# Caenorhabditis elegans AMP-Activated Kinase Beta subunit (aakb-2) [Q9NAH7]

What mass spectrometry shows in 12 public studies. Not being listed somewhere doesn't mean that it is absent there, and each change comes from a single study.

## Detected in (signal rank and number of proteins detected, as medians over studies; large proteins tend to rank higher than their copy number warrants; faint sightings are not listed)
  young adult	rank 2200 of 5400 (1 study)
  dauer larva	rank 2200 of 3100 (1 study)
  whole animal	rank 3000 of 5500 (2 studies, 2800 to 3100)
  whole body	rank 2900 of 5100 (4 studies, 2500 to 3400)
  whole organism	rank 2600 of 3800 (3 studies, 2100 to 2900)

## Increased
  whole adult Caenorhabditis elegans worms fed E. coli HT115 | adult day 12 vs adult day 2, both control RNAi | 1.5× (n=5)
  1-day-old adult Caenorhabditis elegans wild-type worms | cisplatin (300 ug/ml, 6 h) vs untreated | 1.4× (n=4)

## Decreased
  whole daf-2(e1370) mutant Caenorhabditis elegans larvae | L3 larvae (exiting dauer) vs dauer larvae | quantified only in dauer (n=3)

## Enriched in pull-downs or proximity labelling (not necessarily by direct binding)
  TurboID proximity-labelling pull-downs from adult Caenorhabditis elegans | TurboID::NPP-14 pull-down vs TurboID::PIE-1 3'UTR control | 4.6× (n=3)